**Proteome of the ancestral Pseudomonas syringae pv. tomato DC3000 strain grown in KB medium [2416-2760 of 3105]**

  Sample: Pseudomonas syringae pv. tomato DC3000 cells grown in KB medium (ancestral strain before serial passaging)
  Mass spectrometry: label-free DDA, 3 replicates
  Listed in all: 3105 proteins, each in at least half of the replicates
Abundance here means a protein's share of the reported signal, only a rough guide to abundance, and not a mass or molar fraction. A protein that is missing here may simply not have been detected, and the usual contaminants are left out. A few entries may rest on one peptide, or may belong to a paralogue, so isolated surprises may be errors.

  PSPTO_4836, DNA binding response regulator, LuxR family | 9 ppm
  PSPTO_4111, High-affinity branched-chain amino acid ABC transporter, ATP-binding protein | 9 ppm
  PSPTO_1151, Transcriptional regulator, LuxR family | 9 ppm
  PSPTO_3459, CTP synthase domain protein | 9 ppm
  PSPTO_4272, Uncharacterized protein | 8.9 ppm
  PSPTO_1861, Oxidoreductase, short chain dehydrogenase/reductase family | 8.9 ppm
  PSPTO_4831, PAP2 superfamily protein/DedA family protein | 8.9 ppm
  PSPTO_0462, Glycine/betaine/L-proline ABC transporter, ATP-binding subunit | 8.9 ppm
  PSPTO_4569, Iron-uptake factor | 8.8 ppm
  PSPTO_0201, Conserved domain protein | 8.8 ppm
  PSPTO_1362, Bleomycin resistance protein | 8.8 ppm
  PSPTO_0052, TnsE C-terminal domain-containing protein | 8.8 ppm
  PSPTO_5464 | 8.8 ppm
  PSPTO_4627, KAP NTPase domain-containing protein | 8.8 ppm
  eutC, Ethanolamine ammonia-lyase small subunit | 8.8 ppm
  PSPTO_0438, DUF2868 domain-containing protein | 8.7 ppm
  PSPTO_4163, Uncharacterized protein | 8.7 ppm
  PSPTO_0965, histidine kinase | 8.7 ppm
  pqqE, PqqA peptide cyclase | 8.7 ppm
  PSPTO_1068, Membrane protein, putative | 8.7 ppm
  PSPTO_5408, Glycine zipper domain-containing protein | 8.6 ppm
  PSPTO_1919, SAM-dependent methyltransferase | 8.6 ppm
  PSPTO_3026, DNA-binding protein | 8.6 ppm
  PSPTO_0508, Peptidase S9 prolyl oligopeptidase catalytic domain-containing protein | 8.6 ppm
  PSPTO_0429 | 8.6 ppm
  PSPTO_2305 | 8.6 ppm
  PSPTO_3090, Nickel ABC transporter, permease protein, putative | 8.5 ppm
  PSPTO_3049, Sugar ABC transporter, periplasmic sugar-binding, putative | 8.5 ppm
  cheB2, Protein-glutamate methylesterase/protein-glutamine glutaminase 2 | 8.5 ppm
  PSPTO_1193, Bacteriophage N4 adsorption protein A C-terminal domain-containing protein | 8.5 ppm
  PSPTO_3589, Transporter, putative | 8.5 ppm
  PSPTO_3231, Transcriptional regulator, LysR family | 8.5 ppm
  hemA, Glutamyl-tRNA reductase | 8.4 ppm
  PSPTO_4509 | 8.4 ppm
  PSPTO_5173, HutD family protein | 8.4 ppm
  azoR1, FMN-dependent NADH:quinone oxidoreductase 1 | 8.4 ppm
  xerC, Tyrosine recombinase XerC | 8.4 ppm
  PSPTO_1034 | 8.3 ppm
  PSPTO_1155 | 8.3 ppm
  PSPTO_3796, diguanylate cyclase | 8.3 ppm
  PSPTO_5110, 3-oxoacyl-(Acyl-carrier-protein) synthase II, putative | 8.3 ppm
  PSPTO_1201, Lipoprotein, putative | 8.3 ppm
  PSPTO_4382, MGMT family protein | 8.3 ppm
  PSPTO_3138, 3-oxoadipate enol-lactone hydrolase | 8.3 ppm
  PSPTO_3032, ABC-type dipeptide transporter | 8.3 ppm
  PSPTO_1073, Membrane protein, putative | 8.3 ppm
  PSPTO_4205, Transcriptional regulator, GntR family | 8.3 ppm
  PSPTO_0098, FAD dependent oxidoreductase domain-containing protein | 8.3 ppm
  PSPTO_4373 | 8.3 ppm
  PSPTO_4218, DUF4845 domain-containing protein | 8.2 ppm
  PSPTO_3139, MmcQ/YjbR family DNA-binding protein | 8.2 ppm
  mdcC, Malonate decarboxylase acyl carrier protein | 8.2 ppm
  PSPTO_4120 | 8.2 ppm
  PSPTO_2801, Prolidase, putative | 8.2 ppm
  PSPTO_2422, DNA recombination protein RmuC | 8.1 ppm
  PSPTO_0025, Hydrolase, haloacid dehalogenase-like family | 8.1 ppm
  PSPTO_1766, Lipase | 8.1 ppm
  PSPTO_0996, HD domain protein | 8.1 ppm
  PSPTO_0955 | 8 ppm
  PSPTO_1051 | 8 ppm
  ispD, 2-C-methyl-D-erythritol 4-phosphate cytidylyltransferase | 8 ppm
  PSPTO_2191, Translation initiation factor 2 | 8 ppm
  PSPTO_5303 | 8 ppm
  PSPTO_2148, Pyoverdine sidechain peptide synthetase II, D-Asp-L-Thr component | 8 ppm
  PSPTO_5011, Protein ElaA | 8 ppm
  PSPTO_4371 | 8 ppm
  PSPTO_2933, Transcriptional regulator, TetR family | 8 ppm
  PSPTO_0214, Virulence-associated protein, putative | 8 ppm
  PSPTO_1955 | 8 ppm
  PSPTO_0028, Transposase | 7.9 ppm
  PSPTO_5187 | 7.9 ppm
  PSPTO_4291, histidine kinase | 7.9 ppm
  mobA, Molybdenum cofactor guanylyltransferase | 7.9 ppm
  PSPTO_2695, PRISE-like Rossmann-fold domain-containing protein | 7.9 ppm
  PSPTO_5534, Protein HflC | 7.8 ppm
  PSPTO_5569, Methyl-accepting chemotaxis protein | 7.8 ppm
  PSPTO_1094, Uncharacterized protein | 7.8 ppm
  PSPTO_2785, Putrescine ABC transporter, periplasmic putrescine-binding protein | 7.8 ppm
  PSPTO_1195, Cyclic di-GMP-binding protein | 7.8 ppm
  miaA, tRNA dimethylallyltransferase | 7.8 ppm
  PSPTO_1206, Metal-pseudopaline receptor CntO | 7.8 ppm
  PSPTO_3661, Xanthine dehydrogenase, C-terminal subunit | 7.8 ppm
  PSPTO_2449 | 7.8 ppm
  PSPTO_5514, Conserved domain protein | 7.8 ppm
  PSPTO_3578, DUF4440 domain-containing protein | 7.8 ppm
  PSPTO_3629 | 7.8 ppm
  PSPTO_5094, Acyl carrier protein, putative | 7.8 ppm
  PSPTO_0992 | 7.7 ppm
  PSPTO_4666, NYN domain-containing protein | 7.7 ppm
  fliE, Flagellar hook-basal body complex protein FliE | 7.7 ppm
  PSPTO_4355, DUF479 domain-containing protein | 7.7 ppm
  PSPTO_5473 | 7.7 ppm
  PSPTO_0241, Type II toxin-antitoxin system RelE/ParE family toxin | 7.7 ppm
  PSPTO_2358, FecR family protein | 7.7 ppm
  PSPTO_1699 | 7.7 ppm
  PSPTO_4563 | 7.6 ppm
  PSPTO_5624 | 7.6 ppm
  PSPTO_1143, Abasic site processing protein | 7.6 ppm
  PSPTO_4466, Hydrolase, carbon-nitrogen family | 7.6 ppm
  PSPTO_1061, Methyl-accepting chemotaxis protein | 7.6 ppm
  PSPTO_2864, Transcriptional regulator, LysR family | 7.6 ppm
  PSPTO_3807, Lipoprotein, putative | 7.6 ppm
  PSPTOA0036 | 7.5 ppm
  PSPTO_3814 | 7.5 ppm
  PSPTO_5245, Amino acid ABC transporter, periplasmic amino acid-binding protein | 7.5 ppm
  PSPTO_2096, Prophage PssSM-02, GDSL-like lipase | 7.5 ppm
  sfsA, Sugar fermentation stimulation protein homolog | 7.5 ppm
  PSPTO_1935 | 7.5 ppm
  PSPTO_4293, histidine kinase | 7.5 ppm
  hrpZ, Harpin HrpZ | 7.5 ppm
  PSPTO_2318, Uncharacterized protein | 7.5 ppm
  PSPTO_2385, Transcriptional regulator, putative | 7.5 ppm
  PSPTO_4985, Toluene tolerance protein, putative | 7.5 ppm
  PSPTO_4201, Oxidoreductase, short chain dehydrogenase/reductase family | 7.4 ppm
  PSPTO_4512, UPF0125 protein PSPTO_4512 | 7.4 ppm
  PSPTO_1249 | 7.4 ppm
  PSPTO_1168, Acyltransferase family protein | 7.4 ppm
  PSPTO_3804, Hydrolase, carbon-nitrogen family | 7.4 ppm
  PSPTO_5067, 4-hydroxybenzoyl-CoA thioesterase domain protein | 7.4 ppm
  ruvC, Crossover junction endodeoxyribonuclease RuvC | 7.4 ppm
  PSPTO_5052, Heme chaperone HemW | 7.4 ppm
  PSPTO_3595 | 7.4 ppm
  PSPTO_2658, MobA-like NTP transferase domain-containing protein | 7.4 ppm
  PSPTO_4543, GAF domain/GGDEF domain/EAL domain protein | 7.3 ppm
  PSPTO_4606, Uncharacterized protein | 7.3 ppm
  PSPTO_2510 | 7.3 ppm
  PSPTO_2042, Serine aminopeptidase S33 domain-containing protein | 7.3 ppm
  PSPTO_3025, DNA-binding protein, putative | 7.3 ppm
  PSPTO_0895, Lipoprotein | 7.3 ppm
  PSPTO_1703, DnaA family protein | 7.3 ppm
  PSPTO_0882, Uncharacterized protein | 7.3 ppm
  PSPTO_2525, Transcriptional regulator, IclR family | 7.2 ppm
  pxpA2, 5-oxoprolinase subunit A 2 | 7.2 ppm
  PSPTO_3110, Cointegrate resolution protein T | 7.2 ppm
  PSPTO_4991, Glycosyl transferase, group 1 family protein | 7.2 ppm
  PSPTO_4519, Non-ribosomal peptide synthetase, terminal component | 7.1 ppm
  PSPTO_5311, Transcriptional regulator, TetR family | 7.1 ppm
  PSPTO_3537, Membrane protein PslJ | 7.1 ppm
  PSPTO_1488 | 7.1 ppm
  betI, HTH-type transcriptional regulator BetI | 7.1 ppm
  rlmM, Ribosomal RNA large subunit methyltransferase M | 7.1 ppm
  PSPTO_5596, Transcriptional regulator, DeoR family | 7.1 ppm
  PSPTO_3572, Serine aminopeptidase S33 domain-containing protein | 7.1 ppm
  PSPTO_2968, Alcohol dehydrogenase, zinc-containing protein | 7 ppm
  PSPTO_3659, Transcriptional regulator, GntR family | 7 ppm
  PSPTO_1670 | 7 ppm
  PSPTO_0970, Aminotransferase | 7 ppm
  PSPTO_4286, Methyltransferase domain-containing protein | 7 ppm
  PSPTO_3120, Cof-like hydrolase family protein | 6.9 ppm
  PSPTO_1284, TonB-dependent outer membrane heme receptor | 6.9 ppm
  PSPTO_5025, Uncharacterized protein | 6.9 ppm
  PSPTO_0353 | 6.9 ppm
  PSPTO_2617, Transcriptional regulator, LysR family | 6.8 ppm
  PSPTO_5644, Beta-ketoadipyl CoA thiolase | 6.8 ppm
  PSPTO_0981 | 6.8 ppm
  PSPTO_4540, Proline iminopeptidase, putative | 6.8 ppm
  PSPTO_0853, DnaK suppressor protein, putative | 6.8 ppm
  PSPTO_1710, Nitroreductase family protein | 6.7 ppm
  PSPTO_1914, Oxidoreductase, short chain dehydrogenase/reductase family | 6.7 ppm
  PSPTO_0913 | 6.7 ppm
  PSPTO_3809, Oxidoreductase, short chain dehydrogenase/reductase family | 6.7 ppm
  PSPTO_2051, Ankyrin domain protein | 6.7 ppm
  PSPTO_4191, peptidoglycan glycosyltransferase | 6.7 ppm
  PSPTO_3644, Aldehyde dehydrogenase family protein | 6.7 ppm
  PSPTO_1943 | 6.7 ppm
  tsaD, tRNA N6-adenosine threonylcarbamoyltransferase | 6.6 ppm
  PSPTO_3900, histidine kinase | 6.6 ppm
  PSPTO_0248, Oxidoreductase, FAD-binding protein | 6.6 ppm
  PSPTO_2613, DUF7832 domain-containing protein | 6.6 ppm
  PSPTO_0738, Lipoprotein, putative | 6.6 ppm
  PSPTO_5001 | 6.6 ppm
  PSPTO_0892, Autotransporter, putative | 6.5 ppm
  PSPTO_1968, Flagellar protein FliL | 6.5 ppm
  PSPTO_2612, Acetyltransferase, GNAT family | 6.5 ppm
  PSPTO_1899, Sulfatase family protein | 6.5 ppm
  PSPTO_3696, histidine kinase | 6.5 ppm
  PSPTO_0430 | 6.4 ppm
  PSPTO_3899, Acyltransferase family protein | 6.4 ppm
  PSPTO_1502, Transcriptional regulator, TetR family | 6.4 ppm
  PSPTO_2445, Ribosomal protein S3AE | 6.4 ppm
  ubiA, 4-hydroxybenzoate octaprenyltransferase | 6.4 ppm
  PSPTO_4753, TauD/TfdA-like domain-containing protein | 6.4 ppm
  PSPTO_0932, DUF1523 family protein | 6.4 ppm
  PSPTO_4660 | 6.4 ppm
  PSPTO_0877 | 6.4 ppm
  PSPTO_2944, p-hydroxycinnamoyl CoA hydratase/lyase | 6.4 ppm
  PSPTO_3017, Transcriptional regulator, LacI family | 6.3 ppm
  PSPTO_0858, Uncharacterized protein | 6.3 ppm
  PSPTO_2796, DUF1989 domain-containing protein | 6.3 ppm
  PSPTO_4173, Glutamate/aspartate import permease protein GltK | 6.3 ppm
  PSPTO_2705, Mannitol ABC transporter, permease protein | 6.3 ppm
  PSPTO_5109, 2,3-dihydroxy-2,3-dihydro-p-cumate dehydrogenase | 6.3 ppm
  PSPTO_2052, Uncharacterized protein | 6.2 ppm
  PSPTO_2748, N-acetyltransferase | 6.2 ppm
  PSPTO_1887, Transcriptional regulator, LysR family | 6.2 ppm
  PSPTO_5498, Transcriptional regulator, LysR family | 6.2 ppm
  PSPTO_2395, Transcriptional regulator, putative | 6.2 ppm
  PSPTOA0063 | 6.2 ppm
  PSPTO_3594 | 6.2 ppm
  PSPTO_4796, histidine kinase | 6.1 ppm
  PSPTO_2749, Translocation and assembly module subunit TamA | 6.1 ppm
  PSPTO_3750, tRNA-(Ms[2]io[6]A)-hydroxylase | 6.1 ppm
  PSPTO_3628 | 6.1 ppm
  PSPTO_5273, Quaternary amine transport ATP-binding protein | 6.1 ppm
  PSPTO_3191, Transcriptional regulator, DeoR family | 6.1 ppm
  PSPTO_5009, Membrane protein, TIGR01666 | 6.1 ppm
  PSPTO_4683 | 6.1 ppm
  PSPTO_1127, TIGR01777 family protein | 6.1 ppm
  PSPTO_3183, Pirin N-terminal domain-containing protein | 6.1 ppm
  PSPTO_0153, Luciferase-like monooxygenase | 6.1 ppm
  PSPTO_2403, ATP:glycerol 3-phosphotransferase | 6 ppm
  PSPTO_1712 | 6 ppm
  PSPTO_B0055, Uncharacterized protein | 6 ppm
  PSPTO_2599 | 6 ppm
  PSPTO_5635, Uncharacterized protein | 6 ppm
  PSPTO_0884, Transcriptional regulator, LacI family | 6 ppm
  PSPTO_0340, Endonuclease/exonuclease/phosphatase family protein | 6 ppm
  PSPTO_2852, Natural product biosynthesis protein | 6 ppm
  PSPTO_1667, Universal stress protein family | 6 ppm
  PSPTO_3555 | 6 ppm
  PSPTO_1724, DNA recombination protein RmuC | 6 ppm
  ubiC, Probable chorismate pyruvate-lyase | 5.9 ppm
  PSPTO_1043, RNA polymerase sigma factor sigW, putative | 5.9 ppm
  PSPTO_5002 | 5.9 ppm
  PSPTO_5363, DnaJ domain protein | 5.9 ppm
  PSPTO_3088, Nickel ABC transporter, periplasmic nickel-binding protein, putative | 5.9 ppm
  PSPTO_0299, Monooxygenase | 5.9 ppm
  PSPTO_4954, HDOD domain-containing protein | 5.9 ppm
  PSPTO_4847, peptidoglycan glycosyltransferase | 5.9 ppm
  PSPTO_0578, Phage tail protein | 5.8 ppm
  PSPTO_2370 | 5.8 ppm
  PSPTO_1263, GST N-terminal domain-containing protein | 5.8 ppm
  PSPTO_1122, Transcriptional regulator, MerR family | 5.8 ppm
  PSPTO_4622, Transcriptional regulator, MerR family | 5.8 ppm
  PSPTO_1634, Type II toxin-antitoxin system HicA family toxin | 5.8 ppm
  PSPTO_1640, Polyphosphate:AMP phosphotransferase | 5.8 ppm
  PSPTO_4663, TIGR03862 family flavoprotein | 5.7 ppm
  PSPTO_0787 | 5.7 ppm
  PSPTO_4367, Lipoprotein, putative | 5.7 ppm
  PSPTO_2982, Tannase/feruloyl esterase family alpha/beta hydrolase | 5.7 ppm
  PSPTO_2340 | 5.7 ppm
  PSPTO_0180 | 5.7 ppm
  PSPTO_1818, Peptidyl-tRNA hydrolase ArfB | 5.7 ppm
  PSPTO_0259 | 5.7 ppm
  PSPTO_0577, Tail sheath protein, putative | 5.6 ppm
  metN1, Methionine import ATP-binding protein MetN 1 | 5.6 ppm
  PSPTO_1356, Isochorismatase family protein | 5.6 ppm
  PSPTO_3912, Cyclic nucleotide-binding protein | 5.6 ppm
  PSPTO_2672, NAD(P)H-flavin oxidoreductase | 5.6 ppm
  PSPTO_0681, Permease, putative | 5.6 ppm
  PSPTO_4982, Metal ABC transporter ATPase | 5.6 ppm
  PSPTO_5019, ISPsy9, transposase OrfA | 5.5 ppm
  PSPTO_1001, Alkaline phosphatase family protein | 5.5 ppm
  znuC, Zinc import ATP-binding protein ZnuC | 5.5 ppm
  PSPTO_5014, Response regulator/sensory box/GGDEF domain/EAL domain protein | 5.5 ppm
  PSPTO_3254, Transcriptional regulator, GntR family | 5.5 ppm
  PSPTO_2605, TonB-dependent siderophore receptor, putative | 5.5 ppm
  flgH, Flagellar L-ring protein | 5.5 ppm
  panB, 3-methyl-2-oxobutanoate hydroxymethyltransferase | 5.5 ppm
  PSPTO_5137 | 5.5 ppm
  nuoA, NADH-quinone oxidoreductase subunit A | 5.4 ppm
  PSPTO_2248, MoxR protein, putative | 5.4 ppm
  PSPTO_1685, DNA-3-methyladenine glycosylase I | 5.4 ppm
  PSPTO_2470, Senescence marker protein-30 family protein | 5.4 ppm
  PSPTO_1087, Type I restriction-modification system, S subunit | 5.4 ppm
  PSPTO_1200, Protein PsiE | 5.4 ppm
  PSPTO_4520, Methyltransferase domain protein | 5.4 ppm
  PSPTO_1350, Peptidase M48 domain-containing protein | 5.4 ppm
  PSPTO_1183, Dihydromonapterin reductase | 5.3 ppm
  PSPTO_3839, HAD-superfamily hydrolase | 5.3 ppm
  PSPTO_4965, Ser/Thr protein phosphatase | 5.3 ppm
  PSPTO_3838 | 5.3 ppm
  PSPTO_5316, Putative aliphatic sulfonates-binding protein | 5.3 ppm
  PSPTO_B0070, Uncharacterized protein | 5.3 ppm
  PSPTO_3006, Deaminase AmnE, putative | 5.3 ppm
  PSPTO_5231, Oxidoreductase, zinc-binding protein | 5.3 ppm
  PSPTO_0496 | 5.3 ppm
  PSPTO_2060, DUF403 domain-containing protein | 5.2 ppm
  PSPTO_3826 | 5.2 ppm
  PSPTO_5261 | 5.2 ppm
  PSPTO_4878 | 5.2 ppm
  PSPTO_3321 | 5.2 ppm
  PSPTO_3791, Rhomboid family protein | 5.1 ppm
  PSPTO_0655, Major facilitator family transporter | 5.1 ppm
  PSPTO_4481, S-adenosylmethionine-dependent methyltransferase domain-containing protein | 5.1 ppm
  PSPTO_3190, Peptidase, M20/M25/M40 family | 5.1 ppm
  PSPTO_1224, Multidrug transporter | 5.1 ppm
  PSPTO_1926, Flagella basal body P-ring formation protein FlgA | 5 ppm
  PSPTO_4496 | 5 ppm
  PSPTO_2875, ABC transporter, ATP-binding protein | 5 ppm
  PSPTO_4045, Uncharacterized protein | 5 ppm
  PSPTO_0456 | 5 ppm
  recF, DNA replication and repair protein RecF | 5 ppm
  PSPTO_1702, Permease, putative | 5 ppm
  PSPTO_1330, Glycosyl transferase, group 2 family protein | 5 ppm
  PSPTO_0890 | 5 ppm
  PSPTO_4276, Transcriptional regulator, LysR family | 4.9 ppm
  PSPTO_2527, S-adenosylmethionine-dependent methyltransferase domain-containing protein | 4.9 ppm
  PSPTO_2676 | 4.9 ppm
  PSPTO_0006, Type I restriction-modification system, S subunit, EcoA family | 4.9 ppm
  PSPTO_2896, Blue-light-activated protein | 4.9 ppm
  stbB, Plasmid stability protein StbB | 4.9 ppm
  PSPTO_2490, ABC transporter, ATP-binding/permease protein | 4.9 ppm
  PSPTO_0893, Outer membrane protein P1, putative | 4.9 ppm
  rppH, RNA pyrophosphohydrolase | 4.9 ppm
  PSPTO_4809, DUF218 domain-containing protein | 4.9 ppm
  PSPTO_0422, Virulence-associated protein, putative | 4.9 ppm
  PSPTO_0260, 2-haloalkanoic acid dehalogenase | 4.9 ppm
  PSPTO_0338, N-acetylmuramoyl-L-alanine amidase | 4.9 ppm
  rlmD, 23S rRNA (uracil(1939)-C(5))-methyltransferase RlmD | 4.9 ppm
  PSPTO_2700, Uncharacterized protein | 4.9 ppm
  PSPTO_4763, PPM-type phosphatase domain-containing protein | 4.8 ppm
  PSPTO_2958 | 4.8 ppm
  PSPTO_1675, Enterobactin synthase component D | 4.8 ppm
  plsX, Phosphate acyltransferase | 4.8 ppm
  PSPTO_4461 | 4.8 ppm
  PSPTO_4409 | 4.8 ppm
  PSPTO_4356, Transcriptional regulator, ArsR family | 4.8 ppm
  PSPTO_3279, Methyl-accepting chemotaxis protein | 4.7 ppm
  PSPTO_5424, Sigma-54 dependent transcriptional regulator | 4.7 ppm
  PSPTO_2063, Glutamine amidotransferase domain-containing protein | 4.7 ppm
  PSPTO_2131, Sensor histidine kinase | 4.7 ppm
  PSPTO_2655, Oxidoreductase, molybdopterin-binding subunit, putative | 4.7 ppm
  PSPTO_4823 | 4.6 ppm
  PSPTO_4877, Cobalamin biosynthesis protein CobG, putative | 4.6 ppm
  PSPTO_3920, D-isomer specific 2-hydroxyacid dehydrogenase family protein | 4.6 ppm
  PSPTO_1794, Transcriptional regulator, LysR family | 4.6 ppm
  PSPTO_4295, DnaJ domain protein | 4.6 ppm
  PSPTO_3688, Membrane protein, putative | 4.6 ppm
  PSPTO_2819, Uncharacterized protein | 4.6 ppm
  PSPTO_3395, Major tail tube protein | 4.5 ppm
  PSPTO_2261, Racemase, putative | 4.5 ppm
  PSPTO_3202, Oxidoreductase, 2-nitropropane dioxygenase family | 4.5 ppm
  PSPTO_3792, Serine/threonine protein phosphatase | 4.5 ppm
  PSPTO_1009, Isochorismatase family protein | 4.4 ppm
  ispE, 4-diphosphocytidyl-2-C-methyl-D-erythritol kinase | 4.4 ppm
  PSPTO_2657, Xanthine dehydrogenase accessory factor XdhC, putative | 4.4 ppm
  PSPTO_2515, Lipoprotein, putative | 4.4 ppm
  ddlB, D-alanine--D-alanine ligase B | 4.4 ppm
  PSPTO_2689, Transcriptional regulator, LysR family | 4.4 ppm
  PSPTO_5344, Site-specific recombinase, phage integrase family | 4.4 ppm
  PSPTO_3063, Dihydrodipicolinate synthase, putative | 4.4 ppm
  PSPTO_2533, Acetyltransferase, GNAT family | 4.4 ppm
  PSPTO_4521, MbtH-like domain-containing protein | 4.4 ppm
  PSPTO_2097, Oxidoreductase, short chain dehydrogenase/reductase family | 4.4 ppm